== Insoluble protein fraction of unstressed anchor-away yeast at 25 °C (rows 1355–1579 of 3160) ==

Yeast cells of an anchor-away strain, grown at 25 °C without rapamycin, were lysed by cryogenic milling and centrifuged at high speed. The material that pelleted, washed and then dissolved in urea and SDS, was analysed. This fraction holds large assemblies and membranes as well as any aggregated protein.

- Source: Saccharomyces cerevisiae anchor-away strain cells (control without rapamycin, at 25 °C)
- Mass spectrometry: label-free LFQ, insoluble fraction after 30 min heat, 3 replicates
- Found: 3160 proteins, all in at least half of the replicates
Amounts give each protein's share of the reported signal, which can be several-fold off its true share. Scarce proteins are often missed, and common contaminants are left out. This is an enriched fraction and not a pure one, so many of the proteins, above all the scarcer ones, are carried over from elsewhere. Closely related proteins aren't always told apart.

ENT5 (Epsin-5): 40 ppm, known location: cytoplasm and endosome membrane; HCH1 (Hsp90 co-chaperone HCH1): 40 ppm, known location: cytoplasm and nucleus; CUE1 (Coupling of ubiquitin conjugation to ER degradation protein 1): 40 ppm, known location: endoplasmic reticulum; YMR209C (Uncharacterized protein YMR209C): 40 ppm, known location: membrane; RBD2 (Rhomboid-type serine protease 2): 40 ppm, known location: Golgi; FMP10 (Uncharacterized mitochondrial membrane protein FMP10): 40 ppm, known location: mitochondrion; GLR1 (Glutathione reductase): 40 ppm, known location: cytoplasm and nucleus; HPT1 (Hypoxanthine-guanine phosphoribosyltransferase): 40 ppm, known location: cytoplasm and nucleus; PEX5 (Peroxisomal targeting signal receptor): 40 ppm, known location: cytoplasm and cytosol; LRP1 (Exosome complex protein LRP1): 40 ppm, known location: nucleus; MCM3 (DNA replication licensing factor MCM3): 39 ppm, known location: nucleus.
FCY1 (Cytosine deaminase): 39 ppm, known location: cytoplasm and nucleus; HRB1 (Serine/arginine (SR)-type shuttling mRNA binding protein HRB1): 39 ppm, known location: cytoplasm and nucleus; ISW2 (ISWI chromatin-remodeling complex ATPase ISW2): 39 ppm, known location: nucleus; DAP2 (Dipeptidyl aminopeptidase B): 39 ppm, known location: vacuole; YSP2 (Membrane-anchored lipid-binding protein YSP2): 39 ppm, known location: mitochondrion and endoplasmic reticulum; TRX1 (Thioredoxin-1): 39 ppm, known location: nucleus and cytoplasm; APL5 (AP-3 complex subunit delta): 39 ppm, known location: Golgi and cytoplasmic vesicle; TRZ1 (Ribonuclease Z): 39 ppm, known location: cytoplasm and nucleus; FZO1 (Mitofusin FZO1): 39 ppm, known location: mitochondrion; NTE1 (Lysophospholipase NTE1): 39 ppm, known location: endoplasmic reticulum and lipid droplet; MRPL1 (Large ribosomal subunit protein uL1m): 39 ppm, known location: mitochondrion.
MSH2 (DNA mismatch repair protein MSH2): 39 ppm, known location: nucleus; HEM3 (Porphobilinogen deaminase): 39 ppm; MRPL10 (Large ribosomal subunit protein uL15m): 39 ppm, known location: mitochondrion; MSS51 (Protein MSS51, mitochondrial): 39 ppm, known location: mitochondrion; RNQ1 ([PIN+] prion protein RNQ1): 39 ppm, known location: cytoplasm and nucleus; THO2 (THO complex subunit 2): 39 ppm, known location: nucleus; FMP25 (Protein FMP25, mitochondrial): 39 ppm, known location: mitochondrion; SEH1 (Nucleoporin SEH1): 39 ppm, known location: nucleus and nuclear pore complex; CDC73 (Cell division control protein 73): 39 ppm, known location: nucleus and nucleoplasm; NPL6 (Chromatin structure-remodeling complex subunit RSC7): 38 ppm, known location: nucleus; LAP3 (Cysteine proteinase 1, mitochondrial): 38 ppm, known location: cytoplasm and mitochondrion.
DBP7 (ATP-dependent RNA helicase DBP7): 38 ppm, known location: nucleus and nucleolus; SSA4 (Heat shock protein SSA4): 38 ppm, known location: cytoplasm; HEM1 (5-aminolevulinate synthase, mitochondrial): 38 ppm, known location: mitochondrion; DSL1 (Protein transport protein DSL1): 38 ppm, known location: endoplasmic reticulum; RRP14 (Ribosomal RNA-processing protein 14): 38 ppm, known location: nucleus and nucleolus; SFT2 (Protein transport protein SFT2): 38 ppm, known location: Golgi; RRP4 (Exosome complex component RRP4): 38 ppm, known location: cytoplasm and nucleus; GSY2 (Glycogen [starch] synthase isoform 2): 38 ppm, known location: cytoplasm and cytosol; ALG11 (GDP-Man:Man(3)GlcNAc(2)-PP-Dol alpha-1,2-mannosyltransferase): 38 ppm, known location: endoplasmic reticulum; VPS30 (Vacuolar protein sorting-associated protein 30): 38 ppm, known location: endosome membrane and vacuole; PGM1 (Phosphoglucomutase 1): 38 ppm, known location: cytoplasm.
PTC2 (Protein phosphatase 2C homolog 2): 38 ppm, known location: nucleus and cytoplasm; NUP49 (Nucleoporin NUP49/NSP49): 38 ppm, known location: nucleus and nuclear pore complex; AXL2 (Axial budding pattern protein 2): 38 ppm, known location: cell membrane; TPS3 (Trehalose synthase complex regulatory subunit TPS3): 38 ppm, known location: cytoplasm; POM34 (Nucleoporin POM34): 37 ppm, known location: nucleus and nuclear pore complex; SMI1 (Cell wall assembly regulator SMI1): 37 ppm, known location: nucleus; ATP18 (ATP synthase subunit J, mitochondrial): 37 ppm, known location: mitochondrion; DOM34 (Protein DOM34): 37 ppm, known location: cytoplasm; HSP150 (Cell wall mannoprotein HSP150): 37 ppm, known location: secreted and cell wall; YKL100C (Probable intramembrane protease YKL100C): 37 ppm, known location: membrane and endoplasmic reticulum; YLR419W (Putative ATP-dependent RNA helicase YLR419W): 37 ppm, known location: cytoplasm.
CHD1 (Chromo domain-containing protein 1): 37 ppm, known location: nucleus; LCB3 (Dihydrosphingosine 1-phosphate phosphatase LCB3): 37 ppm, known location: endoplasmic reticulum; TRM8 (tRNA (guanine-N(7)-)-methyltransferase): 37 ppm, known location: nucleus; RSC4 (Chromatin structure-remodeling complex subunit RSC4): 37 ppm, known location: nucleus; CIR1 (Probable electron transfer flavoprotein subunit beta): 37 ppm, known location: mitochondrion; PFF1 (Vacuolar membrane protease): 37 ppm, known location: vacuole; PTA1 (Pre-tRNA-processing protein PTA1): 37 ppm, known location: nucleus; ANT1 (Peroxisomal adenine nucleotide transporter 1): 37 ppm, known location: peroxisome; POL2 (DNA polymerase epsilon catalytic subunit A): 37 ppm, known location: nucleus; BET1 (Protein transport protein BET1): 37 ppm, known location: Golgi and endoplasmic reticulum; TSR3 (18S rRNA aminocarboxypropyltransferase): 36 ppm, known location: cytoplasm and nucleus.
YGL140C (Uncharacterized membrane protein YGL140C): 36 ppm, known location: membrane; RSA3 (Ribosome assembly protein 3): 36 ppm, known location: nucleus and nucleolus; EFR3 (Protein EFR3): 36 ppm; DPH5 (Diphthine methyl ester synthase): 36 ppm, known location: cytoplasm; SWI4 (Regulatory protein SWI4): 36 ppm; RPB9 (DNA-directed RNA polymerase II subunit RPB9): 36 ppm, known location: nucleus and nucleolus; COA1 (Cytochrome c oxidase assembly factor 1): 36 ppm, known location: mitochondrion; CBF1 (Centromere-binding protein 1): 36 ppm, known location: nucleus and mitochondrion; URA3 (Orotidine 5'-phosphate decarboxylase): 36 ppm; SOL3 (6-phosphogluconolactonase 3): 36 ppm, known location: cytoplasm and nucleus; GEA2 (ARF guanine-nucleotide exchange factor 2): 36 ppm, known location: cytoplasm and cytosol.
CKB1 (Casein kinase II subunit beta): 36 ppm; YCL012C (UPF0357 protein YCL012C): 36 ppm; PCM1 (Phosphoacetylglucosamine mutase): 36 ppm, known location: cytoplasm and nucleus; GRE3 (NADPH-dependent aldose reductase GRE3): 36 ppm, known location: cytoplasm and nucleus; SMC1 (Structural maintenance of chromosomes protein 1): 36 ppm, known location: nucleus and chromosome; MRPL35 (Large ribosomal subunit protein mL38): 36 ppm, known location: mitochondrion; SFA1 (S-(hydroxymethyl)glutathione dehydrogenase): 36 ppm, known location: cytoplasm and mitochondrion; RRP40 (Exosome complex component RRP40): 35 ppm, known location: cytoplasm and nucleus; YND1 (Golgi apyrase): 35 ppm, known location: Golgi and membrane; ARO2 (Chorismate synthase ARO2): 35 ppm; SEN1 (Helicase SEN1): 35 ppm, known location: nucleus.
ODC2 (Mitochondrial 2-oxodicarboxylate carrier 2): 35 ppm, known location: mitochondrion; MRPL49 (Large ribosomal subunit protein bL21m): 35 ppm, known location: mitochondrion; MRI1 (Methylthioribose-1-phosphate isomerase): 35 ppm, known location: cytoplasm and nucleus; ALR1 (Magnesium transporter ALR1): 35 ppm, known location: cell membrane; MRPL24 (Large ribosomal subunit protein bL28m): 35 ppm, known location: mitochondrion; YPP1 (Cargo-transport protein YPP1): 35 ppm, known location: cytoplasmic granule and cell membrane; SYO1 (Synchronized import protein 1): 35 ppm, known location: cytoplasm and nucleus; TMA64 (Translation machinery-associated protein 64): 35 ppm; NFS1 (Cysteine desulfurase, mitochondrial): 35 ppm, known location: mitochondrion; LSB1 (LAS seventeen-binding protein 1): 35 ppm, known location: cytoplasm and nucleus; ATG42 (Vacuolar serine-type carboxypeptidase ATG42): 35 ppm, known location: vacuole.
SPT15 (TATA-box-binding protein): 35 ppm, known location: nucleus; RPC37 (DNA-directed RNA polymerase III subunit RPC5): 35 ppm, known location: nucleus; TLG2 (t-SNARE affecting a late Golgi compartment protein 2): 35 ppm, known location: Golgi and endosome membrane; YNL115C (Uncharacterized vacuolar membrane protein YNL115C): 35 ppm, known location: vacuole; RRP46 (Exosome complex component RRP46): 35 ppm, known location: cytoplasm and nucleus; TY1B-JR2 (Transposon Ty1-JR2 Gag-Pol polyprotein): 35 ppm, known location: cytoplasm and nucleus; GSC2 (1,3-beta-glucan synthase component GSC2): 35 ppm, known location: membrane; CKA1 (Casein kinase II subunit alpha): 34 ppm; NUP53 (Nucleoporin NUP53): 34 ppm, known location: nucleus and nuclear pore complex; CDC1 (Cell division control protein 1): 34 ppm, known location: membrane; HPR1 (THO complex subunit HPR1): 34 ppm, known location: nucleus.
SMT3 (Ubiquitin-like protein SMT3): 34 ppm; UBP10 (Ubiquitin carboxyl-terminal hydrolase 10): 34 ppm, known location: nucleus and chromosome; YAR1 (Ankyrin repeat-containing protein YAR1): 34 ppm; LSM4 (LSM complex subunit LSM4): 34 ppm, known location: nucleus and cytoplasm; NAM9 (Small ribosomal subunit protein uS4m): 34 ppm, known location: mitochondrion; SLG1 (Protein SLG1): 34 ppm, known location: cell membrane; OST5 (Dolichyl-diphosphooligosaccharide--protein glycosyltransferase subunit OST5): 34 ppm, known location: endoplasmic reticulum; RPL9B (Large ribosomal subunit protein uL6B): 34 ppm, known location: cytoplasm; ATO3 (Ammonia transport outward protein 3): 34 ppm, known location: cell membrane; TRM112 (Multifunctional methyltransferase subunit TRM112): 34 ppm, known location: cytoplasm and nucleus; NQM1 (Transaldolase NQM1): 34 ppm.
FES1 (Hsp70 nucleotide exchange factor FES1): 34 ppm, known location: cytoplasm; SCO1 (Protein SCO1, mitochondrial): 34 ppm, known location: mitochondrion; SUM1 (Suppressor of mar1-1 protein): 34 ppm, known location: nucleus; MPD2 (Protein disulfide isomerase MPD2): 34 ppm, known location: endoplasmic reticulum; CYR1 (Adenylate cyclase): 34 ppm; DDI1 (DNA damage-inducible protein 1): 34 ppm, known location: cytoplasm and cell membrane; ABP140 (tRNA(Thr) (cytosine(32)-N(3))-methyltransferase): 34 ppm, known location: cytoplasm and cytoskeleton; VPH2 (Vacuolar ATPase assembly integral membrane protein VPH2): 33 ppm, known location: endoplasmic reticulum; HIS7 (Imidazole glycerol phosphate synthase hisHF): 33 ppm; SMC3 (Structural maintenance of chromosomes protein 3): 33 ppm, known location: nucleus and chromosome; ERJ5 (ER-localized J domain-containing protein 5): 33 ppm, known location: endoplasmic reticulum.
GRX6 (Monothiol glutaredoxin-6): 33 ppm, known location: vacuole; SCM4 (Protein SCM4): 33 ppm, known location: membrane; EDE1 (EH domain-containing and endocytosis protein 1): 33 ppm, known location: cytoplasm; LDO45 (Lipid droplet organization protein LDO45): 33 ppm, known location: endoplasmic reticulum and lipid droplet; CPR3 (Peptidyl-prolyl cis-trans isomerase C, mitochondrial): 33 ppm, known location: mitochondrion; ARG1 (Argininosuccinate synthase): 33 ppm, known location: cytoplasm; CLA4 (Serine/threonine-protein kinase CLA4): 33 ppm; ZDS1 (Protein ZDS1): 33 ppm, known location: cytoplasm; PRP19 (Pre-mRNA-processing factor 19): 33 ppm, known location: nucleus; MRPL15 (Large ribosomal subunit protein mL57): 33 ppm, known location: mitochondrion; ERG28 (Ergosterol biosynthetic protein 28): 33 ppm, known location: endoplasmic reticulum.
SLM1 (Phosphatidylinositol 4,5-bisphosphate-binding protein SLM1): 33 ppm, known location: cell membrane; TOH1 (Probable circularly permuted 1,3-beta-glucanase YJL171C): 33 ppm, known location: cell membrane; SPB4 (ATP-dependent rRNA helicase SPB4): 33 ppm, known location: nucleus and nucleolus; SAM37 (Sorting assembly machinery 37 kDa subunit): 33 ppm, known location: mitochondrion; SAM4 (Homocysteine S-methyltransferase 2): 33 ppm, known location: cytoplasm and nucleus; BUD22 (Bud site selection protein 22): 33 ppm, known location: nucleus; DUS3 (tRNA-dihydrouridine(47) synthase [NAD(P)(+)]): 33 ppm, known location: cytoplasm and nucleus; PRE1 (Proteasome subunit beta type-4): 33 ppm, known location: cytoplasm and nucleus; MRP4 (Small ribosomal subunit protein uS2m): 33 ppm, known location: mitochondrion; PRP39 (Pre-mRNA-processing factor 39): 33 ppm, known location: nucleus; FCF1 (rRNA-processing protein FCF1): 32 ppm, known location: nucleus and nucleolus.
GPI13 (GPI ethanolamine phosphate transferase 3): 32 ppm, known location: endoplasmic reticulum; MCM4 (DNA replication licensing factor MCM4): 32 ppm, known location: nucleus; MRP1 (Small ribosomal subunit protein mS43): 32 ppm, known location: mitochondrion; REH1 (Cytoplasmic 60S subunit biogenesis factor REH1): 32 ppm, known location: cytoplasm; NRP1 (Putative RNA-binding protein involved in heterochromatin assembly): 32 ppm, known location: chromosome and nucleus; SNG1 (Nitrosoguanidine resistance protein SNG1): 32 ppm, known location: membrane; ATP16 (ATP synthase subunit delta, mitochondrial): 32 ppm, known location: mitochondrion; RSM28 (Small ribosomal subunit protein mS46): 32 ppm, known location: mitochondrion; CSL4 (Exosome complex component CSL4): 32 ppm, known location: cytoplasm and nucleus; GAL11 (Mediator of RNA polymerase II transcription subunit 15): 32 ppm, known location: nucleus; MRPL33 (Large ribosomal subunit protein uL30m): 32 ppm, known location: mitochondrion.
YMR310C (Putative methyltransferase YMR310C): 32 ppm, known location: nucleus; CIT2 (Citrate synthase, peroxisomal): 32 ppm, known location: cytoplasm and peroxisome; QNS1 (Glutamine-dependent NAD(+) synthetase): 32 ppm; CDC55 (Protein phosphatase PP2A regulatory subunit B): 32 ppm; NYV1 (Vacuolar v-SNARE NYV1): 32 ppm, known location: vacuole; BRR2 (Pre-mRNA-splicing helicase BRR2): 32 ppm, known location: nucleus; APL2 (AP-1 complex subunit beta-1): 32 ppm, known location: cell membrane and membrane; SVF1 (Ceramide-binding protein SVF1): 32 ppm, known location: Golgi and endoplasmic reticulum; RRP7 (Ribosomal RNA-processing protein 7): 32 ppm, known location: nucleus and nucleolus; VHS2 (Protein VHS2): 32 ppm, known location: cytoplasm; ESS1 (Peptidyl-prolyl cis-trans isomerase ESS1): 32 ppm, known location: cytoplasm and nucleus.
YBL036C (Pyridoxal phosphate homeostasis protein): 31 ppm, known location: cytoplasm and nucleus; PSD1 (Phosphatidylserine decarboxylase proenzyme 1, mitochondrial): 31 ppm, known location: mitochondrion and lipid droplet; TOD6 (Transcriptional regulatory protein TOD6): 31 ppm, known location: cytoplasm and nucleus; OSM1 (Fumarate reductase 2): 31 ppm, known location: mitochondrion; YIL108W (Putative zinc metalloproteinase YIL108W): 31 ppm, known location: cytoplasm; TOM1 (E3 ubiquitin-protein ligase TOM1): 31 ppm, known location: nucleus and nucleolus; CRH1 (Congo red hypersensitive protein 1): 31 ppm, known location: secreted and cell wall; GIP3 (GLC7-interacting protein 3): 31 ppm, known location: cytoplasm and endoplasmic reticulum; SLM4 (Protein SLM4): 31 ppm, known location: vacuole; RPC53 (DNA-directed RNA polymerase III subunit RPC4): 31 ppm, known location: nucleus; YBR184W (Uncharacterized protein YBR184W): 31 ppm.
NOT5 (General negative regulator of transcription subunit 5): 31 ppm, known location: cytoplasm and nucleus; CST26 (2-acyl-1-lysophosphatidylinositol acyltransferase): 31 ppm, known location: lipid droplet; MCX1 (ATP-dependent clpX-like chaperone, mitochondrial): 31 ppm, known location: mitochondrion; MIC27 (MICOS complex subunit MIC27): 31 ppm, known location: mitochondrion; MGE1 (GrpE protein homolog, mitochondrial): 31 ppm, known location: mitochondrion; ADP1 (Probable ATP-dependent permease): 31 ppm, known location: endoplasmic reticulum; SFK1 (Protein SFK1): 31 ppm, known location: cell membrane; NUT1 (Mediator of RNA polymerase II transcription subunit 5): 30 ppm, known location: nucleus; CAJ1 (Protein CAJ1): 30 ppm; UBC6 (Ubiquitin-conjugating enzyme E2 6): 30 ppm, known location: endoplasmic reticulum; TAF14 (Transcription initiation factor TFIID subunit 14): 30 ppm, known location: nucleus.
COB/BI2/BI3/… (Cytochrome b): 30 ppm, known location: mitochondrion; GRX7 (Monothiol glutaredoxin-7): 30 ppm; CAB5 (Dephospho-CoA kinase CAB5): 30 ppm, known location: endoplasmic reticulum and mitochondrion; MGR3 (Mitochondrial inner membrane i-AAA protease supercomplex subunit MGR3): 30 ppm, known location: mitochondrion; MSC3 (Meiotic sister-chromatid recombination protein 3): 30 ppm, known location: cell membrane; PAN5 (2-dehydropantoate 2-reductase): 30 ppm; LOS1 (Exportin-T): 30 ppm, known location: nucleus and cytoplasm; PEX14 (Peroxisomal membrane protein PEX14): 30 ppm, known location: peroxisome; TKL2 (Transketolase 2): 30 ppm; FLC2 (Flavin carrier protein 2): 30 ppm, known location: endoplasmic reticulum; LIP5 (Lipoyl synthase, mitochondrial): 30 ppm, known location: mitochondrion.
LIP1 (Ceramide synthase subunit LIP1): 30 ppm, known location: endoplasmic reticulum; TFG1 (Transcription initiation factor IIF subunit alpha): 30 ppm, known location: nucleus; EFM5 (Protein-lysine N-methyltransferase EFM5): 30 ppm, known location: cytoplasm; CAP1 (F-actin-capping protein subunit alpha): 30 ppm, known location: cytoplasm and cytoskeleton; SKP1 (Suppressor of kinetochore protein 1): 30 ppm, known location: cytoplasm and nucleus; NCA2 (Nuclear control of ATPase protein 2): 30 ppm, known location: mitochondrion; ALT1 (Alanine aminotransferase, mitochondrial): 30 ppm, known location: mitochondrion; STE20 (Serine/threonine-protein kinase STE20): 30 ppm, known location: cytoplasm and nucleus; SEC1 (Protein transport protein SEC1): 30 ppm; MDV1 (Mitochondrial division protein 1): 30 ppm, known location: mitochondrion; FMP42 (Protein FMP42): 30 ppm, known location: vacuole.
RER2 (Dehydrodolichyl diphosphate synthase complex subunit RER2): 30 ppm, known location: endoplasmic reticulum; TPO3 (Polyamine transporter 3): 30 ppm, known location: cell membrane; SUB1 (RNA polymerase II transcriptional coactivator SUB1): 29 ppm, known location: nucleus; MCM2 (DNA replication licensing factor MCM2): 29 ppm, known location: nucleus; ACB1 (Acyl-CoA-binding protein): 29 ppm.